# Protein abundance in human H9 embryonic stem cells carrying a non-targeting shRNA (rows 1–204 of 6937)

Human H9 embryonic stem cells expressing a non-targeting control shRNA were expanded on irradiated mouse embryonic fibroblast feeders, then moved to feeder-free Matrigel plates in defined medium before whole-cell lysis and label-free proteomics. Proteins that could only be assigned to mouse were removed, because some feeder material carries over.

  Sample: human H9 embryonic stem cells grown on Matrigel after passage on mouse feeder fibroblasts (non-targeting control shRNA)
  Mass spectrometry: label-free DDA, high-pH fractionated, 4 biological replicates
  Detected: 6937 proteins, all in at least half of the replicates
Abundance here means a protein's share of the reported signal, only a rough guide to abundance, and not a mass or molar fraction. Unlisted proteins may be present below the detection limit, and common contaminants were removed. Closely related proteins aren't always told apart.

rank	gene	protein	share (ppm)
1	H4c1	Histone H4	16000
2	FASN	Fatty acid synthase	9200
3	ATP5F1B	ATP synthase F(1) complex subunit beta, mitochondrial	8600
4	Hnrnpk	Heterogeneous nuclear ribonucleoprotein K	7800
5	NCL	Nucleolin	6400
6	PRKDC	DNA-dependent protein kinase catalytic subunit	6300
7	HNRNPA2B1	Heterogeneous nuclear ribonucleoproteins A2/B1	6100
8	HSPA8	Heat shock cognate 71 kDa protein	5400
9	XRCC6	X-ray repair cross-complementing protein 6	5100
10	LDHB	L-lactate dehydrogenase B chain	5000
11	Vcp	Transitional endoplasmic reticulum ATPase	4800
12	SFPQ	Splicing factor, proline- and glutamine-rich	4700
13	Rps4x	Small ribosomal subunit protein eS4	4400
14	L1TD1	LINE-1 type transposase domain-containing protein 1	4400
15	Rps9	Small ribosomal subunit protein uS4	4200
16	CSE1L	Exportin-2	4000
17	Rpsa	Small ribosomal subunit protein uS2	3700
18	LRPPRC	Leucine-rich PPR motif-containing protein, mitochondrial	3500
19	HNRNPD	Heterogeneous nuclear ribonucleoprotein D0	3500
20	XRCC5	X-ray repair cross-complementing protein 5	3300
21	ENO1	Alpha-enolase	3200
22	MDN1	Midasin	3200
23	CCT7	T-complex protein 1 subunit eta	3100
24	HNRNPA3	Heterogeneous nuclear ribonucleoprotein A3	3100
25	NUP205	Nuclear pore complex protein Nup205	3100
26	TKT	Transketolase	2900
27	Rps13	Small ribosomal subunit protein uS15	2900
28	PDIA3	Protein disulfide-isomerase A3	2900
29	RPS16	Small ribosomal subunit protein uS9	2900
30	NONO	Non-POU domain-containing octamer-binding protein	2900
31	RAN	GTP-binding nuclear protein Ran	2800
32	PRPF8	Pre-mRNA-processing-splicing factor 8	2800
33	H1-5	Histone H1.5	2700
34	HSPA9	Stress-70 protein, mitochondrial	2700
35	FLNA	Filamin-A	2500
36	GAPDH	Glyceraldehyde-3-phosphate dehydrogenase	2500
37	Rps8	Small ribosomal subunit protein eS8	2500
38	HMGA1	High mobility group protein HMG-I/HMG-Y	2400
39	RPS3A	Small ribosomal subunit protein eS1	2400
40	SERPINH1	Serpin H1	2400
41	PARP1	Poly [ADP-ribose] polymerase 1	2400
42	EEF1A1/EEF1A1P5	Elongation factor 1-alpha 1	2300
43	Rps18	Small ribosomal subunit protein uS13	2300
44	PFN1	Profilin-1	2300
45	Eif4a1	Eukaryotic initiation factor 4A-I	2300
46	IDH1	Isocitrate dehydrogenase [NADP] cytoplasmic	2300
47	NASP	Nuclear autoantigenic sperm protein	2300
48	Rpl11	Large ribosomal subunit protein uL5	2300
49	RPL35A	Large ribosomal subunit protein eL33	2200
50	HSPE1	10 kDa heat shock protein, mitochondrial	2200
51	Rps20	Small ribosomal subunit protein uS10	2200
52	Tubb5	Tubulin beta-5 chain	2100
53	MCM3	DNA replication licensing factor MCM3	2100
54	MKI67	Proliferation marker protein Ki-67	2100
55	Rps7	Small ribosomal subunit protein eS7	2100
56	PHGDH	D-3-phosphoglycerate dehydrogenase	2100
57	IGF2BP1	Insulin-like growth factor 2 mRNA-binding protein 1	2100
58	RPL26/RPL26L1	Large ribosomal subunit protein uL24	2100
59	UGP2	UTP--glucose-1-phosphate uridylyltransferase	2100
60	HNRNPU	Heterogeneous nuclear ribonucleoprotein U	2100
61	MARCKS	Myristoylated alanine-rich C-kinase substrate	2000
62	MTHFD1	C-1-tetrahydrofolate synthase, cytoplasmic	2000
63	MCM7	DNA replication licensing factor MCM7	2000
64	CCT5	T-complex protein 1 subunit epsilon	1900
65	HYOU1	Hypoxia up-regulated protein 1	1900
66	LDHA	L-lactate dehydrogenase A chain	1900
67	KRT18	Keratin, type I cytoskeletal 18	1900
68	SF3B2	Splicing factor 3B subunit 2	1900
69	HNRNPM	Heterogeneous nuclear ribonucleoprotein M	1900
70	PDIA4	Protein disulfide-isomerase A4	1800
71	PSIP1	PC4 and SFRS1-interacting protein	1800
72	RPL6	Large ribosomal subunit protein eL6	1800
73	Rack1	Small ribosomal subunit protein RACK1	1800
74	Rpl24	Large ribosomal subunit protein eL24	1800
75	Rps14	Small ribosomal subunit protein uS11	1800
76	DHX15	ATP-dependent RNA helicase DHX15	1800
77	PODXL	Podocalyxin	1800
78	EFTUD2	116 kDa U5 small nuclear ribonucleoprotein component	1800
79	MCM6	DNA replication licensing factor MCM6	1800
80	GTF2I	General transcription factor II-I	1800
81	Sf3b1	Splicing factor 3B subunit 1	1800
82	DHX9	ATP-dependent RNA helicase A	1700
83	CALR	Calreticulin	1700
84	MYH9	Myosin-9	1700
85	PRDX6	Peroxiredoxin-6	1700
86	SYNCRIP	Heterogeneous nuclear ribonucleoprotein Q	1700
87	Rps25	Small ribosomal subunit protein eS25	1700
88	PSMD2	26S proteasome non-ATPase regulatory subunit 2	1700
89	RPS12	Small ribosomal subunit protein eS12	1700
90	PRDX1	Peroxiredoxin-1	1700
91	PABPC1	Polyadenylate-binding protein 1	1700
92	RPLP0/RPLP0P6	Large ribosomal subunit protein uL10	1700
93	NUMA1	Nuclear mitotic apparatus protein 1	1700
94	Ywhae	14-3-3 protein epsilon	1700
95	RSL1D1	Ribosomal L1 domain-containing protein 1	1600
96	Rps11	Small ribosomal subunit protein uS17	1600
97	CCAR2	Cell cycle and apoptosis regulator protein 2	1600
98	MCM5	DNA replication licensing factor MCM5	1600
99	P4HB	Protein disulfide-isomerase	1600
100	MAT2A	S-adenosylmethionine synthase isoform type-2	1600
101	Srsf1	Serine/arginine-rich splicing factor 1	1600
102	KPNB1	Importin subunit beta-1	1600
103	PHB2	Prohibitin-2	1600
104	CAD	Multifunctional protein CAD	1600
105	DDX21	Nucleolar RNA helicase 2	1500
106	PDIA6	Protein disulfide-isomerase A6	1500
107	HSPA6	Heat shock 70 kDa protein 6	1500
108	RPL12	Large ribosomal subunit protein uL11	1500
109	AKAP12	A-kinase anchor protein 12	1500
110	ALDH18A1	Delta-1-pyrroline-5-carboxylate synthase	1500
111	PRKCSH	Glucosidase 2 subunit beta	1500
112	RPL18	Large ribosomal subunit protein eL18	1500
113	MDH2	Malate dehydrogenase, mitochondrial	1500
114	Rpl8	Large ribosomal subunit protein uL2	1500
115	Snrpd1	Small nuclear ribonucleoprotein Sm D1	1500
116	GANAB	Neutral alpha-glucosidase AB	1500
117	SET	Protein SET	1400
118	PPIA	Peptidyl-prolyl cis-trans isomerase A	1400
119	DPYSL3	Dihydropyrimidinase-related protein 3	1400
120	FLNB	Filamin-B	1400
121	IGF2BP3	Insulin-like growth factor 2 mRNA-binding protein 3	1400
122	SF3A1	Splicing factor 3A subunit 1	1400
123	RPL17	Large ribosomal subunit protein uL22	1400
124	DDX17	Probable ATP-dependent RNA helicase DDX17	1400
125	EEF2	Elongation factor 2	1400
126	RRBP1	Ribosome-binding protein 1	1400
127	TUFM	Elongation factor Tu, mitochondrial	1400
128	CANX	Calnexin	1400
129	CTNNA1	Catenin alpha-1	1300
130	TRIM28	Transcription intermediary factor 1-beta	1300
131	RCC2	Protein RCC2	1300
132	THRAP3	Thyroid hormone receptor-associated protein 3	1300
133	GSTP1	Glutathione S-transferase P	1300
134	FUBP1	Far upstream element-binding protein 1	1300
135	MCM2	DNA replication licensing factor MCM2	1300
136	DDX5	Probable ATP-dependent RNA helicase DDX5	1300
137	RPL7A	Large ribosomal subunit protein eL8	1300
138	Rpl23	Large ribosomal subunit protein uL14	1300
139	Snrpd3	Small nuclear ribonucleoprotein Sm D3	1300
140	CTSD	Cathepsin D	1300
141	Rab7a	Ras-related protein Rab-7a	1300
142	PPIB	Peptidyl-prolyl cis-trans isomerase B	1300
143	FDFT1	Squalene synthase	1300
144	STMN1	Stathmin	1300
145	UBA1	Ubiquitin-like modifier-activating enzyme 1	1300
146	XPO1	Exportin-1	1300
147	SF3B3	Splicing factor 3B subunit 3	1300
148	AASS	Alpha-aminoadipic semialdehyde synthase, mitochondrial	1200
149	ALDOA	Fructose-bisphosphate aldolase A	1200
150	Eif5a	Eukaryotic translation initiation factor 5A-1	1200
151	Rps6	Small ribosomal subunit protein eS6	1200
152	PLEC	Plectin	1200
153	SMC3	Structural maintenance of chromosomes protein 3	1200
154	SARNP	SAP domain-containing ribonucleoprotein	1200
155	HCFC1	Host cell factor 1	1200
156	TOP2A	DNA topoisomerase 2-alpha	1200
157	IMPDH2	Inosine-5'-monophosphate dehydrogenase 2	1200
158	PKM	Pyruvate kinase PKM	1200
159	MYBBP1A	Myb-binding protein 1A	1200
160	PAICS	Bifunctional phosphoribosylaminoimidazole carboxylase/phosphoribosylaminoimidazole succinocarboxamide synthetase	1200
161	BSG	Basigin	1200
162	VDAC2	Non-selective voltage-gated ion channel VDAC2	1200
163	RPL14	Large ribosomal subunit protein eL14	1200
164	ADAR	Double-stranded RNA-specific adenosine deaminase	1200
165	PA2G4	Proliferation-associated protein 2G4	1200
166	SMC1A	Structural maintenance of chromosomes protein 1A	1200
167	ATIC	Bifunctional purine biosynthesis protein ATIC	1200
168	KPNA2	Importin subunit alpha-1	1100
169	Rpl22	Large ribosomal subunit protein eL22	1100
170	NOP58	Nucleolar protein 58	1100
171	H1-2	Histone H1.2	1100
172	MAP4	Microtubule-associated protein 4	1100
173	CCT6A	T-complex protein 1 subunit zeta	1100
174	GPI	Glucose-6-phosphate isomerase	1100
175	IPO5	Importin-5	1100
176	MSH6	DNA mismatch repair protein Msh6	1100
177	H2AZ2/H2AZ1	Histone H2A.V	1100
178	Rps15a	Small ribosomal subunit protein uS8	1100
179	EIF3L	Eukaryotic translation initiation factor 3 subunit L	1100
180	RANBP2	E3 SUMO-protein ligase RanBP2	1100
181	Rpl31	Large ribosomal subunit protein eL31	1100
182	DDOST	Dolichyl-diphosphooligosaccharide--protein glycosyltransferase 48 kDa subunit	1100
183	MSH2	DNA mismatch repair protein Msh2	1100
184	HSPD1	60 kDa heat shock protein, mitochondrial	1100
185	TCOF1	Treacle protein	1000
186	IARS1	Isoleucine--tRNA ligase, cytoplasmic	1000
187	RIF1	Telomere-associated protein RIF1	1000
188	LIN28A	Protein lin-28 homolog A	1000
189	HNRNPR	Heterogeneous nuclear ribonucleoprotein R	1000
190	PPP2R1A	Serine/threonine-protein phosphatase 2A 65 kDa regulatory subunit A alpha isoform	1000
191	PRDX2	Peroxiredoxin-2	1000
192	NUP93	Nuclear pore complex protein Nup93	1000
193	OAT	Ornithine aminotransferase, mitochondrial	1000
194	EIF4A3	Eukaryotic initiation factor 4A-III	1000
195	SLC3A2	Amino acid transporter heavy chain SLC3A2	1000
196	TARS1	Threonine--tRNA ligase 1, cytoplasmic	1000
197	Ilf2	Interleukin enhancer-binding factor 2	990
198	RPS19	Small ribosomal subunit protein eS19	990
199	CCT2	T-complex protein 1 subunit beta	980
200	CHD4	Chromodomain-helicase-DNA-binding protein 4	980
201	SLC2A3/SLC2A14	Solute carrier family 2, facilitated glucose transporter member 3	980
202	GDI2	Rab GDP dissociation inhibitor beta	970
203	SLC25A13	Electrogenic aspartate/glutamate antiporter SLC25A13, mitochondrial	970
204	MT-CO2	Cytochrome c oxidase subunit 2	960

Histones, nucleolin, hnRNPs, ribosomal proteins and glycolytic and mitochondrial enzymes rank near the top, as expected for rapidly dividing pluripotent cells. The LINE-1 type transposase domain-containing protein L1TD1, a marker of undifferentiated human stem cells, is also among the most abundant proteins. Some entries carry mouse-style gene symbols because their peptides are shared by the two species.